== Sus scrofa Myosin-binding protein H (MYBPH) ==

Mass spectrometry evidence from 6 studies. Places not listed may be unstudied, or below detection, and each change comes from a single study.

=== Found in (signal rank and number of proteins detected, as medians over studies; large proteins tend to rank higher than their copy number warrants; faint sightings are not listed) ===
- fermented sausage (Sus scrofa with Lactococcus lactis)	no. 210 of 1900 (1 study)
- skeletal muscle	no. 190 of 780 (1 study)
- skeletal muscle	no. 410 of 1900 (2 studies, 150 to 670)
- longissimus dorsi muscle	no. 1100 of 5100 (1 study)
- vocal fold	no. 700 of 1600 (1 study)

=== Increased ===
- 6 months vs 0 months old, large-body Lijiang pigs [longissimus dorsi muscle of large-body Lijiang pigs]: 5.2× (n=3)
- 6 months vs 0 months old, small-body Lijiang pigs [longissimus dorsi muscle of small-body Lijiang pigs]: 4.5× (n=3)
- Duchenne muscular dystrophy model (DMD exon 52 deletion) vs wild type [skeletal muscle (tibialis cranialis) of 3.5-month-old pigs]: 2.3× (n=3)